Chromatin target of PRMT1a (chtopa) in Danio rerio

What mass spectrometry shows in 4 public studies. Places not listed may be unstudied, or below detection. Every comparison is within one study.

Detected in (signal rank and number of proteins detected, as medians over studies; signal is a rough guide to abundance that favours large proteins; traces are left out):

- embryo — rank 1200 of 7700 (1 study)
- ventricle — rank 2100 of 5000 (1 study)
- atrium — rank 2300 of 5300 (1 study)
- PAC2 cells — rank 2700 of 6400 (1 study)
- larval trunk — rank 3100 of 5700 (1 study)